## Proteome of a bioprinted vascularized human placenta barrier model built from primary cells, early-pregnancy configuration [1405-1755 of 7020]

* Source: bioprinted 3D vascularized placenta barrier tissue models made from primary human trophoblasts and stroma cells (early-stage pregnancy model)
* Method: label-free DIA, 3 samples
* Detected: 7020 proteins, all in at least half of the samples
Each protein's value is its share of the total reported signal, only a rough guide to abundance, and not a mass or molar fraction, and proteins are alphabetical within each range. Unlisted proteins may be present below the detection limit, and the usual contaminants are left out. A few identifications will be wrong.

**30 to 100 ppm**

| Gene | Protein name |
| --- | --- |
| ABCG2 | Broad substrate specificity ATP-binding cassette transporter ABCG2 |
| ACADM | Medium-chain specific acyl-CoA dehydrogenase, mitochondrial |
| ACIN1 | Apoptotic chromatin condensation inducer in the nucleus |
| ACOX3 | Peroxisomal acyl-coenzyme A oxidase 3 |
| ACP2 | Lysosomal acid phosphatase |
| ACSF2 | Medium-chain acyl-CoA ligase ACSF2, mitochondrial |
| ACSL1 | Long-chain-fatty-acid--CoA ligase 1 |
| ACSS2 | Acetyl-coenzyme A synthetase, cytoplasmic |
| ADAM17 | Disintegrin and metalloproteinase domain-containing protein 17 |
| ADAM9 | Disintegrin and metalloproteinase domain-containing protein 9 |
| ADPGK | ADP-dependent glucokinase |
| ADRM1 | Proteasomal ubiquitin receptor ADRM1 |
| AFM | Afamin |
| AGK | Acylglycerol kinase, mitochondrial |
| AK4 | Adenylate kinase 4, mitochondrial |
| ALDH1L2 | Mitochondrial 10-formyltetrahydrofolate dehydrogenase |
| ALG2 | Alpha-1,3/1,6-mannosyltransferase ALG2 |
| AMPD3 | AMP deaminase 3 |
| ANGPTL4 | Angiopoietin-related protein 4 |
| ANKFY1 | Rabankyrin-5 |
| ANKRD13A | Ankyrin repeat domain-containing protein 13A |
| ANKRD52 | Serine/threonine-protein phosphatase 6 regulatory ankyrin repeat subunit C |
| ANP32E | Acidic leucine-rich nuclear phosphoprotein 32 family member E |
| AP1G2 | AP-1 complex subunit gamma-like 2 |
| APP | Amyloid-beta precursor protein |
| APPL1 | DCC-interacting protein 13-alpha |
| ARF5 | ADP-ribosylation factor 5 |
| ARHGAP17 | Rho GTPase-activating protein 17 |
| ARHGEF2 | Rho guanine nucleotide exchange factor 2 |
| ARHGEF7 | Rho guanine nucleotide exchange factor 7 |
| ARL6IP1 | ADP-ribosylation factor-like protein 6-interacting protein 1 |
| ARMH3 | Armadillo-like helical domain-containing protein 3 |
| ATM | Serine-protein kinase ATM |
| ATP1B1 | Sodium/potassium-transporting ATPase subunit beta-1 |
| ATP6V0A1 | V-type proton ATPase 116 kDa subunit a 1 |
| ATP6V1H | V-type proton ATPase subunit H |
| BCAT2 | Branched-chain-amino-acid aminotransferase, mitochondrial |
| BIN2 | Bridging integrator 2 |
| BIRC6 | Dual E2 ubiquitin-conjugating enzyme/E3 ubiquitin-protein ligase BIRC6 |
| BLVRA | Biliverdin reductase A |
| BUB3 | Mitotic checkpoint protein BUB3 |
| CASP3 | Caspase-3 |
| CASP4 | Caspase-4 |
| CAST | Calpastatin |
| CD46 | Membrane cofactor protein |
| CDC5L | Cell division cycle 5-like protein |
| CDK2 | Cyclin-dependent kinase 2 |
| CDK5RAP3 | CDK5 regulatory subunit-associated protein 3 |
| CHORDC1 | Cysteine and histidine-rich domain-containing protein 1 |
| CISD2 | CDGSH iron-sulfur domain-containing protein 2 |
| CLPTM1 | Putative lipid scramblase CLPTM1 |
| CNN3 | Calponin-3 |
| CNTNAP1 | Contactin-associated protein 1 |
| COL4A2 | Collagen alpha-2(IV) chain |
| COL5A1 | Collagen alpha-1(V) chain |
| COX6C | Cytochrome c oxidase subunit 6C |
| CPPED1 | Serine/threonine-protein phosphatase CPPED1 |
| CPSF6 | Cleavage and polyadenylation specificity factor subunit 6 |
| CPT1A | Carnitine O-palmitoyltransferase 1, liver isoform |
| CRYBG2 | Beta/gamma crystallin domain-containing protein 2 |
| CSNK2A2 | Casein kinase II subunit alpha' |
| CTH | Cystathionine gamma-lyase |
| CTR9 | RNA polymerase-associated protein CTR9 homolog |
| CTSA | Lysosomal protective protein |
| CYRIA | CYFIP-related Rac1 interactor A |
| DARS2 | Aspartate--tRNA ligase, mitochondrial |
| DCTN4 | Dynactin subunit 4 |
| DCXR | L-xylulose reductase |
| DDX23 | Probable ATP-dependent RNA helicase DDX23 |
| DEGS1 | Sphingolipid delta(4)-desaturase DES1 |
| DERA | Deoxyribose-phosphate aldolase |
| DGKA | Diacylglycerol kinase alpha |
| DHX29 | ATP-dependent RNA helicase DHX29 |
| DNAJB1 | DnaJ homolog subfamily B member 1 |
| DNAJC11 | DnaJ homolog subfamily C member 11 |
| DPH1 | 2-(3-amino-3-carboxypropyl)histidine synthase subunit 1 |
| DPP7 | Dipeptidyl peptidase 2 |
| DPYD | Dihydropyrimidine dehydrogenase [NADP(+)] |
| DST | Dystonin |
| EDC4 | Enhancer of mRNA-decapping protein 4 |
| EEF1B2 | Elongation factor 1-beta |
| EIF2B3 | Translation initiation factor eIF2B subunit gamma |
| EIF2B4 | Translation initiation factor eIF2B subunit delta |
| EIF4E | Eukaryotic translation initiation factor 4E |
| ELOC | Elongin-C |
| ELP3 | Elongator complex protein 3 |
| ENOPH1 | Enolase-phosphatase E1 |
| ENPEP | Glutamyl aminopeptidase |
| ENTPD1 | Ectonucleoside triphosphate diphosphohydrolase 1 |
| ENTPD2 | Ectonucleoside triphosphate diphosphohydrolase 2 |
| EPHX1 | Epoxide hydrolase 1 |
| ERC1 | ELKS/Rab6-interacting/CAST family member 1 |
| ERGIC3 | Endoplasmic reticulum-Golgi intermediate compartment protein 3 |
| ERLEC1 | Endoplasmic reticulum lectin 1 |
| ETFDH | Electron transfer flavoprotein-ubiquinone oxidoreductase, mitochondrial |
| EXOC6B | Exocyst complex component 6B |
| FAM114A2 | Protein FAM114A2 |
| FAM162A | Protein FAM162A |
| FAP | Prolyl endopeptidase FAP |
| FBL | rRNA 2'-O-methyltransferase fibrillarin |
| FBN2 | Fibrillin-2 |
| FKBP5 | Peptidyl-prolyl cis-trans isomerase FKBP5 |
| FKBP8 | Peptidyl-prolyl cis-trans isomerase FKBP8 |
| FOCAD | Focadhesin |
| FXR1 | RNA-binding protein FXR1 |
| GCLC | Glutamate--cysteine ligase catalytic subunit |
| GLT8D1 | Glycosyltransferase 8 domain-containing protein 1 |
| GMPPA | Mannose-1-phosphate guanylyltransferase regulatory subunit alpha |
| GMPR2 | GMP reductase 2 |
| GNA11 | Guanine nucleotide-binding protein subunit alpha-11 |
| GOLGA5 | Golgin subfamily A member 5 |
| GPC1 | Glypican-1 |
| GRHPR | Glyoxylate reductase/hydroxypyruvate reductase |
| GSDME | Gasdermin-E |
| GSTK1 | Glutathione S-transferase kappa 1 |
| GTF2I | General transcription factor II-I |
| H1-0 | Histone H1.0 |
| HCCS | Holocytochrome c-type synthase |
| HCFC1 | Host cell factor 1 |
| HDAC6 | Protein deacetylase HDAC6 |
| HEATR1 | HEAT repeat-containing protein 1 |
| HECTD1 | E3 ubiquitin-protein ligase HECTD1 |
| HGS | Hepatocyte growth factor-regulated tyrosine kinase substrate |
| HINT1 | Adenosine 5'-monophosphoramidase HINT1 |
| HLA-B | HLA class I histocompatibility antigen, B alpha chain |
| HLA-C | HLA class I histocompatibility antigen, C alpha chain |
| HMGB3 | High mobility group protein B3 |
| HMOX2 | Heme oxygenase 2 |
| HNRNPF | Heterogeneous nuclear ribonucleoprotein F |
| HPGD | 15-hydroxyprostaglandin dehydrogenase [NAD(+)] |
| HSP90AB4P | Putative heat shock protein HSP 90-beta 4 |
| HYI | Putative hydroxypyruvate isomerase |
| IDH3B | Isocitrate dehydrogenase [NAD] subunit beta, mitochondrial |
| INPPL1 | Phosphatidylinositol 3,4,5-trisphosphate 5-phosphatase 2 |
| ISG15 | Ubiquitin-like protein ISG15 |
| ITPR3 | Inositol 1,4,5-trisphosphate-gated calcium channel ITPR3 |
| KHDRBS1 | KH domain-containing, RNA-binding, signal transduction-associated protein 1 |
| KIF13B | Kinesin-like protein KIF13B |
| KPNA4 | Importin subunit alpha-3 |
| LACTB | Serine beta-lactamase-like protein LACTB, mitochondrial |
| LAMB2 | Laminin subunit beta-2 |
| LEMD2 | LEM domain-containing protein 2 |
| LHPP | Phospholysine phosphohistidine inorganic pyrophosphate phosphatase |
| LIG3 | DNA ligase 3 |
| LIMS1 | LIM and senescent cell antigen-like-containing domain protein 1 |
| LNPEP | Leucyl-cystinyl aminopeptidase |
| LPCAT2 | Lysophosphatidylcholine acyltransferase 2 |
| LPP | Lipoma-preferred partner |
| LTN1 | E3 ubiquitin-protein ligase listerin |
| LUC7L2 | Putative RNA-binding protein Luc7-like 2 |
| MAP1S | Microtubule-associated protein 1S |
| MAP2K1 | Dual specificity mitogen-activated protein kinase kinase 1 |
| MAP2K2 | Dual specificity mitogen-activated protein kinase kinase 2 |
| MAP4K4 | Mitogen-activated protein kinase kinase kinase kinase 4 |
| MCCC2 | Methylcrotonoyl-CoA carboxylase beta chain, mitochondrial |
| MCM4 | DNA replication licensing factor MCM4 |
| MCM6 | DNA replication licensing factor MCM6 |
| MCM7 | DNA replication licensing factor MCM7 |
| METAP2 | Methionine aminopeptidase 2 |
| MGLL | Monoglyceride lipase |
| MGST3 | Glutathione S-transferase 3, mitochondrial |
| MOV10 | Helicase MOV-10 |
| MRI1 | Methylthioribose-1-phosphate isomerase |
| MRTO4 | mRNA turnover protein 4 homolog |
| MSH2 | DNA mismatch repair protein Msh2 |
| MTOR | Serine/threonine-protein kinase mTOR |
| MTR | Methionine synthase |
| MX2 | Interferon-induced GTP-binding protein Mx2 |
| MYBBP1A | Myb-binding protein 1A |
| MYO1D | Unconventional myosin-Id |
| NAA25 | N-alpha-acetyltransferase 25, NatB auxiliary subunit |
| NADSYN1 | Glutamine-dependent NAD(+) synthetase |
| NCBP1 | Nuclear cap-binding protein subunit 1 |
| NDUFA9 | NADH dehydrogenase [ubiquinone] 1 alpha subcomplex subunit 9, mitochondrial |
| NDUFB10 | NADH dehydrogenase [ubiquinone] 1 beta subcomplex subunit 10 |
| NEK9 | Serine/threonine-protein kinase Nek9 |
| NFKB1 | Nuclear factor NF-kappa-B p105 subunit |
| NHLRC2 | NHL repeat-containing protein 2 |
| NIF3L1 | NIF3-like protein 1 |
| NOP58 | Nucleolar protein 58 |
| NSDHL | Sterol-4-alpha-carboxylate 3-dehydrogenase, decarboxylating |
| NUDT21 | Cleavage and polyadenylation specificity factor subunit 5 |
| NUDT5 | ADP-sugar pyrophosphatase |
| NUMA1 | Nuclear mitotic apparatus protein 1 |
| OGA | Protein O-GlcNAcase |
| OGFR | Opioid growth factor receptor |
| OS9 | Protein OS-9 |
| OSBPL3 | Oxysterol-binding protein-related protein 3 |
| PABPC4 | Polyadenylate-binding protein 4 |
| PAK1IP1 | p21-activated protein kinase-interacting protein 1 |
| PALS1 | Protein PALS1 |
| PANK4 | 4'-phosphopantetheine phosphatase |
| PCK2 | Phosphoenolpyruvate carboxykinase [GTP], mitochondrial |
| PCYT1A | Choline-phosphate cytidylyltransferase A |
| PDCD11 | Protein RRP5 homolog |
| PDE12 | 2',5'-phosphodiesterase 12 |
| PDLIM7 | PDZ and LIM domain protein 7 |
| PDP1 | [Pyruvate dehydrogenase [acetyl-transferring]]-phosphatase 1, mitochondrial |
| PFKFB4 | 6-phosphofructo-2-kinase/fructose-2,6-bisphosphatase 4 |
| PGM2L1 | Glucose 1,6-bisphosphate synthase |
| PGP | Glycerol-3-phosphate phosphatase |
| PI4K2A | Phosphatidylinositol 4-kinase type 2-alpha |
| PI4KA | Phosphatidylinositol 4-kinase alpha |
| PIGS | GPI-anchor transamidase component PIGS |
| PIK3CB | Phosphatidylinositol 4,5-bisphosphate 3-kinase catalytic subunit beta isoform |
| PIP4K2C | Phosphatidylinositol 5-phosphate 4-kinase type-2 gamma |
| PITPNA | Phosphatidylinositol transfer protein alpha isoform |
| PKLR | Pyruvate kinase PKLR |
| PKP2 | Plakophilin-2 |
| PLCD1 | 1-phosphatidylinositol 4,5-bisphosphate phosphodiesterase delta-1 |
| PLCG1 | 1-phosphatidylinositol 4,5-bisphosphate phosphodiesterase gamma-1 |
| PLD3 | 5'-3' exonuclease PLD3 |
| PLS1 | Plastin-1 |
| PML | Protein PML |
| PMVK | Phosphomevalonate kinase |
| POFUT1 | GDP-fucose protein O-fucosyltransferase 1 |
| POLR2B | DNA-directed RNA polymerase II subunit RPB2 |
| POSTN | Periostin |
| PPAT | Amidophosphoribosyltransferase |
| PPID | Peptidyl-prolyl cis-trans isomerase D |
| PPP2R2A | Serine/threonine-protein phosphatase 2A 55 kDa regulatory subunit B alpha isoform |
| PPP3CA | Protein phosphatase 3 catalytic subunit alpha |
| PPP5C | Serine/threonine-protein phosphatase 5 |
| PPP6R3 | Serine/threonine-protein phosphatase 6 regulatory subunit 3 |
| PRKAA1 | 5'-AMP-activated protein kinase catalytic subunit alpha-1 |
| PRKAG1 | 5'-AMP-activated protein kinase subunit gamma-1 |
| PRKAR1A | cAMP-dependent protein kinase type I-alpha regulatory subunit |
| PRKCD | Protein kinase C delta type |
| PROCR | Endothelial protein C receptor |
| PROS1 | Vitamin K-dependent protein S |
| PSMB4 | Proteasome subunit beta type-4 |
| PSMB5 | Proteasome subunit beta type-5 |
| PSME2 | Proteasome activator complex subunit 2 |
| PTGS2 | Prostaglandin G/H synthase 2 |
| PTK2 | Focal adhesion kinase 1 |
| PTK7 | Inactive tyrosine-protein kinase 7 |
| PTPN12 | Tyrosine-protein phosphatase non-receptor type 12 |
| PTPN23 | Tyrosine-protein phosphatase non-receptor type 23 |
| PURA | Transcriptional activator protein Pur-alpha |
| PXN | Paxillin |
| QDPR | Dihydropteridine reductase |
| QNG1 | Queuosine 5'-phosphate N-glycosylase/hydrolase |
| QPRT | Nicotinate-nucleotide pyrophosphorylase [carboxylating] |
| RAB11B | Ras-related protein Rab-11B |
| RAB34 | Ras-related protein Rab-34 |
| RAB35 | Ras-related protein Rab-35 |
| RAB6A | Ras-related protein Rab-6A |
| RAB9A | Ras-related protein Rab-9A |
| RALA | Ras-related protein Ral-A |
| RANBP2 | E3 SUMO-protein ligase RanBP2 |
| RBM25 | RNA-binding protein 25 |
| RBM39 | RNA-binding protein 39 |
| RCN2 | Reticulocalbin-2 |
| RDH13 | Retinol dehydrogenase 13 |
| RHEB | GTP-binding protein Rheb |
| RPS21 | Small ribosomal subunit protein eS21 |
| RTCA | RNA 3'-terminal phosphate cyclase |
| RUFY1 | RUN and FYVE domain-containing protein 1 |
| SCAF11 | Protein SCAF11 |
| SCAMP1 | Secretory carrier-associated membrane protein 1 |
| SCP2 | Sterol carrier protein 2 |
| SCRIB | Protein scribble homolog |
| SEC24A | Protein transport protein Sec24A |
| SEC24B | Protein transport protein Sec24B |
| SEL1L | Protein sel-1 homolog 1 |
| SEMA7A | Semaphorin-7A |
| SERPINB8 | Serpin B8 |
| SETD3 | Actin-histidine N-methyltransferase |
| SF3A1 | Splicing factor 3A subunit 1 |
| SH3GL1 | Endophilin-A2 |
| SH3PXD2B | SH3 and PX domain-containing protein 2B |
| SLC25A1 | Tricarboxylate transport protein, mitochondrial |
| SLC30A7 | Zinc transporter 7 |
| SLC7A5 | Large neutral amino acids transporter small subunit 1 |
| SMCHD1 | Structural maintenance of chromosomes flexible hinge domain-containing protein 1 |
| SNRPD1 | Small nuclear ribonucleoprotein Sm D1 |
| SNRPE | Small nuclear ribonucleoprotein E |
| SOD1 | Superoxide dismutase [Cu-Zn] |
| SPARC | SPARC |
| SPTLC1 | Serine palmitoyltransferase 1 |
| SRGAP2 | SLIT-ROBO Rho GTPase-activating protein 2 |
| SRRM2 | Serine/arginine repetitive matrix protein 2 |
| SRSF11 | Serine/arginine-rich splicing factor 11 |
| SSBP1 | Single-stranded DNA-binding protein, mitochondrial |
| SSR3 | Translocon-associated protein subunit gamma |
| STIM1 | Stromal interaction molecule 1 |
| STK24 | Serine/threonine-protein kinase 24 |
| SUCLA2 | Succinate--CoA ligase [ADP-forming] subunit beta, mitochondrial |
| SUCLG2 | Succinate--CoA ligase [GDP-forming] subunit beta, mitochondrial |
| SUPT5H | Transcription elongation factor SPT5 |
| SYMPK | Symplekin |
| SYNGR2 | Synaptogyrin-2 |
| TAOK3 | Serine/threonine-protein kinase TAO3 |
| TAP1 | Antigen peptide transporter 1 |
| TAP2 | Antigen peptide transporter 2 |
| TAPBP | Tapasin |
| TBC1D9B | TBC1 domain family member 9B |
| TBCD | Tubulin-specific chaperone D |
| TBL2 | Transducin beta-like protein 2 |
| TCAF2 | TRPM8 channel-associated factor 2 |
| TECR | Very-long-chain enoyl-CoA reductase |
| TFPI | Tissue factor pathway inhibitor |
| TFPI2 | Tissue factor pathway inhibitor 2 |
| THRAP3 | Thyroid hormone receptor-associated protein 3 |
| TIMP3 | Metalloproteinase inhibitor 3 |
| TMEM165 | Putative divalent cation/proton antiporter TMEM165 |
| TMEM30A | Cell cycle control protein 50A |
| TOMM22 | Mitochondrial import receptor subunit TOM22 homolog |
| TOMM40 | Mitochondrial import receptor subunit TOM40 homolog |
| TOP2A | DNA topoisomerase 2-alpha |
| TOR1A | Torsin-1A |
| TPBG | Trophoblast glycoprotein |
| TPD52L2 | Tumor protein D54 |
| TRAM1 | Translocating chain-associated membrane protein 1 |
| TRAPPC3 | Trafficking protein particle complex subunit 3 |
| TRIP11 | Thyroid receptor-interacting protein 11 |
| TRIP12 | E3 ubiquitin-protein ligase TRIP12 |
| TRPV2 | Transient receptor potential cation channel subfamily V member 2 |
| TSPO | Translocator protein |
| TUBB4A | Tubulin beta-4A chain |
| TUBG1 | Tubulin gamma-1 chain |
| TUBGCP3 | Gamma-tubulin complex component 3 |
| UBE2K | Ubiquitin-conjugating enzyme E2 K |
| UBE2L3 | Ubiquitin-conjugating enzyme E2 L3 |
| UBE3A | Ubiquitin-protein ligase E3A |
| UBLCP1 | Ubiquitin-like domain-containing CTD phosphatase 1 |
| UPP1 | Uridine phosphorylase 1 |
| USP10 | Ubiquitin carboxyl-terminal hydrolase 10 |
| USP24 | Ubiquitin carboxyl-terminal hydrolase 24 |
| VAC14 | Protein VAC14 homolog |
| VAMP8 | Vesicle-associated membrane protein 8 |
| VAT1L | Synaptic vesicle membrane protein VAT-1 homolog-like |
| VKORC1L1 | Vitamin K epoxide reductase complex subunit 1-like protein 1 |
| VPS11 | Vacuolar protein sorting-associated protein 11 homolog |
| VPS33B | Vacuolar protein sorting-associated protein 33B |
| VPS45 | Vacuolar protein sorting-associated protein 45 |
| VPS4B | Vacuolar protein sorting-associated protein 4B |
| VWA5A | von Willebrand factor A domain-containing protein 5A |
| VWA8 | von Willebrand factor A domain-containing protein 8 |
| WASF2 | Actin-binding protein WASF2 |
| WASHC4 | WASH complex subunit 4 |
| WASHC5 | WASH complex subunit 5 |
| WDR11 | WD repeat-containing protein 11 |
| WDR77 | Methylosome protein WDR77 |
| WLS | Protein wntless homolog |
| WNK1 | Serine/threonine-protein kinase WNK1 |
| XRCC4 | DNA repair protein XRCC4 |
| ZFPL1 | Zinc finger protein-like 1 |
| ZMIZ1 | Zinc finger MIZ domain-containing protein 1 |
| ZNF185 | Zinc finger protein 185 |
| ZRANB2 | Zinc finger Ran-binding domain-containing protein 2 |